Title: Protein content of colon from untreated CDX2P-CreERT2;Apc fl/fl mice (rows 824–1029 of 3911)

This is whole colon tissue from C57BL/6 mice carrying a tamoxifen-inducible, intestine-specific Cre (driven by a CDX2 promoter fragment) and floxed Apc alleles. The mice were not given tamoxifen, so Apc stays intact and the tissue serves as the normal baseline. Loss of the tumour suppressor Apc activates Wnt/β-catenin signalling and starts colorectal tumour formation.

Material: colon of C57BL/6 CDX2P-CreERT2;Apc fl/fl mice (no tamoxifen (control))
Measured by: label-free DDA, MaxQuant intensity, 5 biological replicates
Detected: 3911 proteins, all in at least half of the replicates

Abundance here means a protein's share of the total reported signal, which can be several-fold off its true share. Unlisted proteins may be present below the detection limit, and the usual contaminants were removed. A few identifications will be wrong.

Rank,Gene name,Description,Amount (%)
824,Ceacam1,Cell adhesion molecule CEACAM1,0.015
825,Aacs,Acetoacetyl-CoA synthetase,0.015
826,Upf1,Regulator of nonsense transcripts 1,0.014
827,Capza1,F-actin-capping protein subunit alpha-1,0.014
828,Rsu1,Ras suppressor protein 1,0.014
829,Otub1,Ubiquitin thioesterase OTUB1,0.014
830,Ncapd2,Condensin complex subunit 1,0.014
831,Tmed2,Transmembrane emp24 domain-containing protein 2,0.014
832,Eif3e,Eukaryotic translation initiation factor 3 subunit E,0.014
833,Ugt1a6,UDP-glucuronosyltransferase 1A6,0.014
834,Uso1,General vesicular transport factor p115,0.014
835,Ppp2ca,Serine/threonine-protein phosphatase 2A catalytic subunit alpha isoform,0.014
836,Stt3a,Dolichyl-diphosphooligosaccharide--protein glycosyltransferase subunit STT3A,0.014
837,Eif4b,Eukaryotic translation initiation factor 4B,0.014
838,Mzb1,Marginal zone B- and B1-cell-specific protein,0.014
839,Atl3,Atlastin-3,0.014
840,Rpl29,Large ribosomal subunit protein eL29,0.014
841,Lonp1,"Lon protease homolog, mitochondrial",0.014
842,Numa1,Nuclear mitotic apparatus protein 1,0.014
843,Caprin1,Caprin-1,0.014
844,Gstt1,Glutathione S-transferase theta-1,0.014
845,Eftud2,116 kDa U5 small nuclear ribonucleoprotein component,0.014
846,Fkbp2,Peptidyl-prolyl cis-trans isomerase FKBP2,0.014
847,Pdia5,Protein disulfide-isomerase A5,0.014
848,Cat,Catalase,0.014
849,Hnrnpul2,Heterogeneous nuclear ribonucleoprotein U-like protein 2,0.014
850,Casp1,Caspase-1,0.014
851,Ndrg1,Protein NDRG1,0.014
852,Irgm1,Immunity-related GTPase family M protein 1,0.014
853,Septin1,Septin-1,0.014
854,Fbl,rRNA 2'-O-methyltransferase fibrillarin,0.014
855,Ehd4,EH domain-containing protein 4,0.014
856,Atp5mf,"ATP synthase F(0) complex subunit f, mitochondrial",0.014
857,Lad1,Ladinin-1,0.014
858,Psmd6,26S proteasome non-ATPase regulatory subunit 6,0.014
859,Psmd12,26S proteasome non-ATPase regulatory subunit 12,0.014
860,Itgb4,Integrin beta-4,0.014
861,Myo7b,Unconventional myosin-VIIb,0.014
862,Thrap3,Thyroid hormone receptor-associated protein 3,0.014
863,Vapa,Vesicle-associated membrane protein-associated protein A,0.014
864,Crip2,Cysteine-rich protein 2,0.013
865,Prkar2a,cAMP-dependent protein kinase type II-alpha regulatory subunit,0.013
866,Cryl1,Lambda-crystallin homolog,0.013
867,Ndufa4,Cytochrome c oxidase subunit NDUFA4,0.013
868,Gstt3,Glutathione S-transferase theta-3,0.013
869,Hdac1,Histone deacetylase 1,0.013
870,Septin9,Septin-9,0.013
871,Arfip1,Arfaptin-1,0.013
872,Cab39,Calcium-binding protein 39,0.013
873,Psmc1,26S proteasome regulatory subunit 4,0.013
874,Mif,Macrophage migration inhibitory factor,0.013
875,Shmt1,"Serine hydroxymethyltransferase, cytosolic",0.013
876,Picalm,Phosphatidylinositol-binding clathrin assembly protein,0.013
877,Apeh,Acylamino-acid-releasing enzyme,0.013
878,Txnl1,Thioredoxin-like protein 1,0.013
879,P01645,Ig kappa chain V-V region HP 93G7,0.013
880,Cavin2,Caveolae-associated protein 2,0.013
881,Entpd5,Ectonucleoside triphosphate diphosphohydrolase 5,0.013
882,Gspt1/Gspt2,Eukaryotic peptide chain release factor GTP-binding subunit ERF3A,0.013
883,Cul1,Cullin-1,0.013
884,Eif3h,Eukaryotic translation initiation factor 3 subunit H,0.013
885,Gart,Trifunctional purine biosynthetic protein adenosine-3,0.013
886,Myof,Myoferlin,0.013
887,Eif3i,Eukaryotic translation initiation factor 3 subunit I,0.013
888,Arf6,ADP-ribosylation factor 6,0.013
889,Serpina1b,Alpha-1-antitrypsin 1-2,0.013
890,Atp5mk,"ATP synthase F(0) complex subunit k, mitochondrial",0.013
891,Hprt1,Hypoxanthine-guanine phosphoribosyltransferase,0.013
892,Rps6ka3,Ribosomal protein S6 kinase alpha-3,0.013
893,Anp32b,Acidic leucine-rich nuclear phosphoprotein 32 family member B,0.013
894,Cpne3,Copine-3,0.013
895,Hsph1,Heat shock protein 105 kDa,0.013
896,Sec23b,Protein transport protein Sec23B,0.013
897,Rab1b,Ras-related protein Rab-1B,0.013
898,Ppp1r1b,Protein phosphatase 1 regulatory subunit 1B,0.013
899,Ap2m1,AP-2 complex subunit mu,0.013
900,Cox6a1,"Cytochrome c oxidase subunit 6A1, mitochondrial",0.013
901,Ass1,Argininosuccinate synthase,0.013
902,Aldh18a1,Delta-1-pyrroline-5-carboxylate synthase,0.013
903,Acot7,Cytosolic acyl coenzyme A thioester hydrolase,0.013
904,Slc25a12,"Electrogenic aspartate/glutamate antiporter SLC25A12, mitochondrial",0.013
905,Rtn3,Reticulon-3,0.013
906,Adsl,Adenylosuccinate lyase,0.013
907,Sar1b,Small COPII coat GTPase SAR1B,0.013
908,Dnpep,Aspartyl aminopeptidase,0.012
909,Iars2,"Isoleucine--tRNA ligase, mitochondrial",0.012
910,Eif6,Eukaryotic translation initiation factor 6,0.012
911,Tap1,Antigen peptide transporter 1,0.012
912,Nsfl1c,NSFL1 cofactor p47,0.012
913,Gstm5,Glutathione S-transferase Mu 5,0.012
914,Reg3b,Regenerating islet-derived protein 3-beta,0.012
915,Btf3,Transcription factor BTF3,0.012
916,Snrpd3,Small nuclear ribonucleoprotein Sm D3,0.012
917,Cyfip1,Cytoplasmic FMR1-interacting protein 1,0.012
918,Septin2,Septin-2,0.012
919,Ahsa1,Activator of 90 kDa heat shock protein ATPase homolog 1,0.012
920,Nedd4,E3 ubiquitin-protein ligase NEDD4,0.012
921,Nop56,Nucleolar protein 56,0.012
922,Ptms,Parathymosin,0.012
923,Metap2,Methionine aminopeptidase 2,0.012
924,Opa1,"Dynamin-like GTPase OPA1, mitochondrial",0.012
925,Dnaja2,DnaJ homolog subfamily A member 2,0.012
926,Ube2d3,Ubiquitin-conjugating enzyme E2 D3,0.012
927,Gsta4,Glutathione S-transferase A4,0.012
928,Tgm2,Protein-glutamine gamma-glutamyltransferase 2,0.012
929,Rock1,Rho-associated protein kinase 1,0.012
930,Dbnl,Drebrin-like protein,0.012
931,Sord,Sorbitol dehydrogenase,0.012
932,P01864,Ig gamma-2A chain C region secreted form,0.012
933,Gpd1l,Glycerol-3-phosphate dehydrogenase 1-like protein,0.012
934,Tuba4a,Tubulin alpha-4A chain,0.012
935,Add1,Alpha-adducin,0.012
936,Serpinb5,Serpin B5,0.012
937,Eno3,Beta-enolase,0.012
938,Sh3bgrl,Adapter Sh3bgrl,0.012
939,Cbx3,Chromobox protein homolog 3,0.012
940,Ddx21,Nucleolar RNA helicase 2,0.012
941,Supv3l1,"ATP-dependent RNA helicase SUPV3L1, mitochondrial",0.012
942,Rnf213,E3 ubiquitin-protein ligase RNF213,0.012
943,Rpl39,Large ribosomal subunit protein eL39,0.012
944,Pafah1b1,Platelet-activating factor acetylhydrolase IB subunit beta,0.012
945,Cd38,ADP-ribosyl cyclase/cyclic ADP-ribose hydrolase 1,0.012
946,Scin,Scinderin,0.012
947,Cth,Cystathionine gamma-lyase,0.011
948,Bzw1,eIF5-mimic protein 2,0.011
949,Psmc6,26S proteasome regulatory subunit 10B,0.011
950,Iars1,"Isoleucine--tRNA ligase, cytoplasmic",0.011
951,Chchd3,MICOS complex subunit Mic19,0.011
952,Capg,Macrophage-capping protein,0.011
953,Hars1,"Histidine--tRNA ligase, cytoplasmic",0.011
954,Hao2,2-Hydroxyacid oxidase 2,0.011
955,Sec61b,Protein transport protein Sec61 subunit beta,0.011
956,Rpl37a,Large ribosomal subunit protein eL43,0.011
957,Pak2,Serine/threonine-protein kinase PAK 2,0.011
958,Arl8b,ADP-ribosylation factor-like protein 8B,0.011
959,Hmgcl,"Hydroxymethylglutaryl-CoA lyase, mitochondrial",0.011
960,Ide,Insulin-degrading enzyme,0.011
961,Asns,Asparagine synthetase [glutamine-hydrolyzing],0.011
962,Kng1,Kininogen-1,0.011
963,Sorbs2,Sorbin and SH3 domain-containing protein 2,0.011
964,Pdcd6,Programmed cell death protein 6,0.011
965,Raly,RNA-binding protein Raly,0.011
966,Glyr1,Cytokine-like nuclear factor N-PAC,0.011
967,Sumo2,Small ubiquitin-related modifier 2,0.011
968,Cpq,Carboxypeptidase Q,0.011
969,Cavin3,Caveolae-associated protein 3,0.011
970,Gpd1,"Glycerol-3-phosphate dehydrogenase [NAD(+)], cytoplasmic",0.011
971,Sh3bgrl3,SH3 domain-binding glutamic acid-rich-like protein 3,0.011
972,Ndufa12,NADH dehydrogenase [ubiquinone] 1 alpha subcomplex subunit 12,0.011
973,Samm50,Sorting and assembly machinery component 50 homolog,0.011
974,Strap,Serine-threonine kinase receptor-associated protein,0.011
975,Abce1,ATP-binding cassette sub-family E member 1,0.011
976,Snrpd1,Small nuclear ribonucleoprotein Sm D1,0.011
977,Gmps,GMP synthase [glutamine-hydrolyzing],0.011
978,Col6a1,Collagen alpha-1(VI) chain,0.011
979,Nsf,Vesicle-fusing ATPase,0.011
980,Slc25a1,"Tricarboxylate transport protein, mitochondrial",0.011
981,Sf3a1,Splicing factor 3A subunit 1,0.011
982,Eif4a3,Eukaryotic initiation factor 4A-III,0.011
983,Vps29,Vacuolar protein sorting-associated protein 29,0.011
984,Nup85,Nuclear pore complex protein Nup85,0.011
985,Clint1,Clathrin interactor 1,0.011
986,Gda,Guanine deaminase,0.011
987,Eif3f,Eukaryotic translation initiation factor 3 subunit F,0.011
988,Mpi,Mannose-6-phosphate isomerase,0.011
989,Blmh,Bleomycin hydrolase,0.011
990,Atp5me,"ATP synthase F(0) complex subunit e, mitochondrial",0.011
991,Rab8a,Ras-related protein Rab-8A,0.011
992,Pon2,Serum paraoxonase/arylesterase 2,0.011
993,Snx5,Sorting nexin-5,0.011
994,Gatad2b,Transcriptional repressor p66-beta,0.011
995,Aimp1,Aminoacyl tRNA synthase complex-interacting multifunctional protein 1,0.011
996,Fam3d,Protein FAM3D,0.011
997,S100a11,Protein S100-A11,0.011
998,Abracl,Costars family protein ABRACL,0.011
999,Mtco1,Cytochrome c oxidase subunit 1,0.011
1000,Prkacb,cAMP-dependent protein kinase catalytic subunit beta,0.011
1001,Casp3,Caspase-3,0.011
1002,Klk1,Kallikrein-1,0.011
1003,Acss1,"Acetyl-coenzyme A synthetase 2-like, mitochondrial",0.011
1004,Acin1,Apoptotic chromatin condensation inducer in the nucleus,0.011
1005,Impa1,Inositol monophosphatase 1,0.011
1006,Chd4,Chromodomain-helicase-DNA-binding protein 4,0.011
1007,Aldh3a2,Aldehyde dehydrogenase family 3 member A2,0.011
1008,Pklr,Pyruvate kinase PKLR,0.011
1009,Srsf6,Serine/arginine-rich splicing factor 6,0.011
1010,Dnajb11,DnaJ homolog subfamily B member 11,0.01
1011,Lims1,LIM and senescent cell antigen-like-containing domain protein 1,0.01
1012,Itga5,Integrin alpha-5,0.01
1013,Ndufa13,NADH dehydrogenase [ubiquinone] 1 alpha subcomplex subunit 13,0.01
1014,Pck2,"Phosphoenolpyruvate carboxykinase [GTP], mitochondrial",0.01
1015,Tomm70,Mitochondrial import receptor subunit TOM70,0.01
1016,Clic4,Chloride intracellular channel protein 4,0.01
1017,Hsd17b2,Estradiol 17-beta-dehydrogenase 2,0.01
1018,Iigp1,Interferon-inducible GTPase 1,0.01
1019,Tubb6,Tubulin beta-6 chain,0.01
1020,Jchain,Immunoglobulin J chain,0.01
1021,Usp14,Ubiquitin carboxyl-terminal hydrolase 14,0.01
1022,Rpl36a,Large ribosomal subunit protein eL42,0.01
1023,Ap1g1,AP-1 complex subunit gamma-1,0.01
1024,Eif3m,Eukaryotic translation initiation factor 3 subunit M,0.01
1025,Dbi,Acyl-CoA-binding protein,0.01
1026,Cope,Coatomer subunit epsilon,0.01
1027,Abcb1a/Abcb1b,ATP-dependent translocase ABCB1,0.01
1028,Gcn1,Stalled ribosome sensor GCN1,0.01
1029,Itga6,Integrin alpha-6,0.01